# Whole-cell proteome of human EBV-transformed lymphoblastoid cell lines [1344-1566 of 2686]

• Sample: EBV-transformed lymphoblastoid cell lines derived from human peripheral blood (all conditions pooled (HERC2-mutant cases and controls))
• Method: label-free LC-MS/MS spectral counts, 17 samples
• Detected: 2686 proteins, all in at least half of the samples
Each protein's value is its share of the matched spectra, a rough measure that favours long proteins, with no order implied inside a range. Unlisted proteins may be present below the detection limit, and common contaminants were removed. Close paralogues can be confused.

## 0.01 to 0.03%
Symbol	Protein
AAAS	Aladin
ABHD14B	Putative protein-lysine deacylase ABHD14B
ACP1	Low molecular weight phosphotyrosine protein phosphatase
AGPS	Alkyldihydroxyacetonephosphate synthase, peroxisomal
AK3	GTP:AMP phosphotransferase AK3, mitochondrial
ANKRD44	Serine/threonine-protein phosphatase 6 regulatory ankyrin repeat subunit B
AP2M1	AP-2 complex subunit mu
APMAP	Adipocyte plasma membrane-associated protein
ARF5	ADP-ribosylation factor 5
ARID1A	AT-rich interactive domain-containing protein 1A
ARL1	ADP-ribosylation factor-like protein 1
ARL6IP5	PRA1 family protein 3
ARL8B	ADP-ribosylation factor-like protein 8B
ARPC5	Actin-related protein 2/3 complex subunit 5
ASCC3	Activating signal cointegrator 1 complex subunit 3
ASMTL	Probable bifunctional dTTP/UTP pyrophosphatase/methyltransferase protein
ATL3	Atlastin-3
ATP6V0D1	V-type proton ATPase subunit d 1
ATP6V1E1	V-type proton ATPase subunit E 1
BANF1	Barrier-to-autointegration factor
BCAP31	B-cell receptor-associated protein 31
BST2	Bone marrow stromal antigen 2
CASP3	Caspase-3
CBX1	Chromobox protein homolog 1
CCDC124	Coiled-coil domain-containing protein 124
CD40	Tumor necrosis factor receptor superfamily member 5
CD70	CD70 antigen
CDK1	Cyclin-dependent kinase 1
CDS2	Phosphatidate cytidylyltransferase 2
CLASP2	CLIP-associating protein 2
COMMD1	COMM domain-containing protein 1
COPS6	COP9 signalosome complex subunit 6
COPS8	COP9 signalosome complex subunit 8
CPSF2	Cleavage and polyadenylation specificity factor subunit 2
CRKL	Crk-like protein
CSNK2A1	Casein kinase II subunit alpha
CSNK2B	Casein kinase II subunit beta
CTNNBL1	Beta-catenin-like protein 1
CUTA	Protein CutA
CYFIP1	Cytoplasmic FMR1-interacting protein 1
DBN1	Drebrin
DCXR	L-xylulose reductase
DDRGK1	DDRGK domain-containing protein 1
DDX54	ATP-dependent RNA helicase DDX54
DEF6	Differentially expressed in FDCP 6 homolog
DFFA	DNA fragmentation factor subunit alpha
DHPS	Deoxyhypusine synthase
DNAJC13	DnaJ homolog subfamily C member 13
DNAJC3	DnaJ homolog subfamily C member 3
DPF2	Zinc finger protein ubi-d4
DPM1	Dolichol-phosphate mannosyltransferase subunit 1
DRAP1	Dr1-associated corepressor
DSTN	Destrin
DYNLL1	Dynein light chain 1, cytoplasmic
EIF1AY	Eukaryotic translation initiation factor 1A, Y-chromosomal
ELOC	Elongin-C
FAM3C	Protein FAM3C
FAM98A	Protein FAM98A
FAS	Tumor necrosis factor receptor superfamily member 6
FHOD1	FH1/FH2 domain-containing protein 1
FKBP1A	Peptidyl-prolyl cis-trans isomerase FKBP1A
GAR1	H/ACA ribonucleoprotein complex subunit 1
GGH	Gamma-glutamyl hydrolase
GLOD4	Glyoxalase domain-containing protein 4
GNB2	Guanine nucleotide-binding protein G(I)/G(S)/G(T) subunit beta-2
GOLPH3	Golgi phosphoprotein 3
GORASP2	Golgi reassembly-stacking protein 2
GPS1	COP9 signalosome complex subunit 1
GSDMD	Gasdermin-D
GTPBP1	GTP-binding protein 1
HAT1	Histone acetyltransferase type B catalytic subunit
HBS1L	HBS1-like protein
HDGFL2	Hepatoma-derived growth factor-related protein 2
HLA-DPA1	HLA class II histocompatibility antigen, DP alpha 1 chain
HMBS	Porphobilinogen deaminase
HMGA1	High mobility group protein HMG-I/HMG-Y
HMGB3	High mobility group protein B3
ICAM1	Intercellular adhesion molecule 1
IDH1	Isocitrate dehydrogenase [NADP] cytoplasmic
IDH3G	Isocitrate dehydrogenase [NAD] subunit gamma, mitochondrial
IFI44	Interferon-induced protein 44
IFI44L	Interferon-induced protein 44-like
IFIT1	Antiviral innate immune response effector IFIT1
IMPA1	Inositol monophosphatase 1
ISG20	Interferon-stimulated gene 20 kDa protein
ITGB2	Integrin beta-2
JPT2	Jupiter microtubule associated homolog 2
KLC1	Kinesin light chain 1
LAMTOR1	Ragulator complex protein LAMTOR1
LARP4B	La-related protein 4B
LPCAT1	Lysophosphatidylcholine acyltransferase 1
LPGAT1	Acyl-CoA:lysophosphatidylglycerol acyltransferase 1
LRRC47	Leucine-rich repeat-containing protein 47
LRRC59	Leucine-rich repeat-containing protein 59
LY75	Lymphocyte antigen 75
LYPLA2	Acyl-protein thioesterase 2
MAPK1	Mitogen-activated protein kinase 1
MARCKSL1	MARCKS-related protein
MBOAT7	Membrane-bound acylglycerophosphatidylinositol O-acyltransferase MBOAT7
METAP2	Methionine aminopeptidase 2
MPI	Mannose-6-phosphate isomerase
MPV17	Mitochondrial inner membrane protein Mpv17
MRPL12	Large ribosomal subunit protein bL12m
MRPL46	Large ribosomal subunit protein mL46
MTX2	Metaxin-2
NAE1	NEDD8-activating enzyme E1 regulatory subunit
NAXE	NAD(P)H-hydrate epimerase
NCF1B	Putative neutrophil cytosol factor 1B
NHP2	H/ACA ribonucleoprotein complex subunit 2
NOC4L	Nucleolar complex protein 4 homolog
NRAS	GTPase NRas
NUBP2	Cytosolic Fe-S cluster assembly factor NUBP2
NUDCD3	NudC domain-containing protein 3
NUP214	Nuclear pore complex protein Nup214
NUP35	Nucleoporin NUP35
NUP62	Nuclear pore glycoprotein p62
NUP85	Nuclear pore complex protein Nup85
NUP98	Nuclear pore complex protein Nup98-Nup96
OSBP	Oxysterol-binding protein 1
PABPC4	Polyadenylate-binding protein 4
PBDC1	Protein PBDC1
PDAP1	28 kDa heat- and acid-stable phosphoprotein
PDCD10	Programmed cell death protein 10
PDCD6	Programmed cell death protein 6
PGAM5	Serine/threonine-protein phosphatase PGAM5, mitochondrial
PGLS	6-phosphogluconolactonase
PHF5A	PHD finger-like domain-containing protein 5A
PHF6	PHD finger protein 6
PIP4K2A	Phosphatidylinositol 5-phosphate 4-kinase type-2 alpha
PITRM1	Presequence protease, mitochondrial
PLEC	Plectin
PLPBP	Pyridoxal phosphate homeostasis protein
PNN	Pinin
PNPO	Pyridoxine-5'-phosphate oxidase
PPP1R18	Phostensin
PPP1R9B	Neurabin-2
PRKAG1	5'-AMP-activated protein kinase subunit gamma-1
PRPF31	U4/U6 small nuclear ribonucleoprotein Prp31
PYCARD	Apoptosis-associated speck-like protein containing a CARD
PYGB	Glycogen phosphorylase, brain form
PYM1	Partner of Y14 and mago
RAB35	Ras-related protein Rab-35
RAB3GAP1	Rab3 GTPase-activating protein catalytic subunit
RAB5B	Ras-related protein Rab-5B
RAB9A	Ras-related protein Rab-9A
RABGGTA	Geranylgeranyl transferase type-2 subunit alpha
RALB	Ras-related protein Ral-B
RAP1GDS1	Rap1 GTPase-GDP dissociation stimulator 1
RASSF2	Ras association domain-containing protein 2
RBM27	RNA-binding protein 27
RBM28	RNA-binding protein 28
RBM8A	RNA-binding protein 8A
RDH11	Retinol dehydrogenase 11
RFC5	Replication factor C subunit 5
RGS10	Regulator of G-protein signaling 10
RO60	RNA-binding protein RO60
RPL22L1	Ribosomal protein eL22-like
RPL29	Large ribosomal subunit protein eL29
RPL35	Large ribosomal subunit protein uL29
RPS26	Small ribosomal subunit protein eS26
RPS27	Small ribosomal subunit protein eS27
RPS29	Small ribosomal subunit protein uS14
RRP9	U3 small nucleolar RNA-interacting protein 2
RWDD1	RWD domain-containing protein 1
S100A11	Protein S100-A11
SARNP	SAP domain-containing ribonucleoprotein
SEC11C	Signal peptidase complex catalytic subunit SEC11C
SEC23IP	SEC23-interacting protein
SEC63	Translocation protein SEC63 homolog
SELENOF	Selenoprotein F
SEPHS1	Selenide, water dikinase 1
SF3B4	Splicing factor 3B subunit 4
SLC25A1	Tricarboxylate transport protein, mitochondrial
SLC29A1	Equilibrative nucleoside transporter 1
SLC2A1	Solute carrier family 2, facilitated glucose transporter member 1
SLC2A3	Solute carrier family 2, facilitated glucose transporter member 3
SLFN5	Schlafen family member 5
SNRPB2	U2 small nuclear ribonucleoprotein B''
SNRPC	U1 small nuclear ribonucleoprotein C
SNRPF	Small nuclear ribonucleoprotein F
SNU13	NHP2-like protein 1
SOD2	Superoxide dismutase [Mn], mitochondrial
SPN	Leukosialin
SPTLC1	Serine palmitoyltransferase 1
SRPK1	SRSF protein kinase 1
SSR4	Translocon-associated protein subunit delta
STK24	Serine/threonine-protein kinase 24
SURF4	Surfeit locus protein 4
SYNGR2	Synaptogyrin-2
TBCB	Tubulin-folding cofactor B
TBL2	Transducin beta-like protein 2
TBL3	Transducin beta-like protein 3
TBRG4	FAST kinase domain-containing protein 4
TCERG1	Transcription elongation regulator 1
TCL1A	T-cell leukemia/lymphoma protein 1A
TES	Testin
TIA1	Cytotoxic granule associated RNA binding protein TIA1
TIMM50	Mitochondrial import inner membrane translocase subunit TIM50
TMED2	Transmembrane emp24 domain-containing protein 2
TMEM165	Putative divalent cation/proton antiporter TMEM165
TMX3	Protein disulfide-isomerase TMX3
TOR1AIP1	Torsin-1A-interacting protein 1
TPM3	Tropomyosin alpha-3 chain
TPP1	Tripeptidyl-peptidase 1
TRIP12	E3 ubiquitin-protein ligase TRIP12
TRMT1L	tRNA (guanine(27)-N(2))-dimethyltransferase
TSR1	Pre-rRNA-processing protein TSR1 homolog
UQCRB	Cytochrome b-c1 complex subunit 7
USP10	Ubiquitin carboxyl-terminal hydrolase 10
USP48	Ubiquitin carboxyl-terminal hydrolase 48
UTP4	U3 small nucleolar RNA-associated protein 4 homolog
VAPB	Vesicle-associated membrane protein-associated protein B/C
VCL	Vinculin
VPS13C	Intermembrane lipid transfer protein VPS13C
WASF2	Actin-binding protein WASF2
WBP11	WW domain-binding protein 11
YKT6	Synaptobrevin homolog YKT6
ZC3H11A	Zinc finger CCCH domain-containing protein 11A
ZC3H15	Zinc finger CCCH domain-containing protein 15
ZFR	Zinc finger RNA-binding protein
ZNF207	BUB3-interacting and GLEBS motif-containing protein ZNF207
ZNRD2	Protein ZNRD2
ZW10	Centromere/kinetochore protein zw10 homolog